**PA14_72540 – Vitamin B12-dependent ribonucleotide reductase in Pseudomonas aeruginosa**

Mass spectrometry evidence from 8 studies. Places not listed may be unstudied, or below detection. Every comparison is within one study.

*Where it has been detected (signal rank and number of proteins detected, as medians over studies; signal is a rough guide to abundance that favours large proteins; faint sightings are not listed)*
• cultured cells | no. 370 of 2600 (7 studies, 29 to 1500)

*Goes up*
• 6 h vs 1 h of growth [Pseudomonas aeruginosa PA14 liquid cultures]: 2.7x (n=4)
• 10 h vs 1 h of growth [Pseudomonas aeruginosa PA14 liquid cultures]: 2.6x (n=4)